Title: Probable thiol methyltransferase 2 (HOL3) in Arabidopsis thaliana

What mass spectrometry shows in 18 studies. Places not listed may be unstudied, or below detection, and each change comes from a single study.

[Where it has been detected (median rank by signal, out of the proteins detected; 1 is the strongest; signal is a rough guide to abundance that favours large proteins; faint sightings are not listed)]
root | no. 2000 of 6600 (5 studies, 1200 to 2700)
cell suspension culture | no. 2100 of 4800 (1 study)
leaf | no. 2000 of 3700 (1 study)
seedling | no. 2700 of 5400 (5 studies, 920 to 3800)
cultured cells | no. 2900 of 5100 (2 studies, 1400 to 4500)
shoot | no. 3700 of 6100 (2 studies, 3400 to 4000)
whole plant | no. 3400 of 4900 (3 studies, 2900 to 4300)

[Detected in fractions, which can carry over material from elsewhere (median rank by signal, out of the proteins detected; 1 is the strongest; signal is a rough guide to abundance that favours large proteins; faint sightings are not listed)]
cell suspension culture, soluble fraction | no. 1500 of 6000 (1 study)

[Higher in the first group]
150 mM NaCl for 2 days vs untreated, in Col-0, in seedlings of Arabidopsis thaliana Col-0: 2.5× (n=3)
nitrogen starvation vs control with nitrogen, in atg5 knockout, in Arabidopsis thaliana plants: 1.8× (n=4)
nitrogen starvation vs control with nitrogen, in atg7 knockout, in Arabidopsis thaliana plants: 1.6× (n=4)
nitrogen starvation vs control with nitrogen, in atg8 nine-gene mutant, in Arabidopsis thaliana plants: 1.5× (n=4)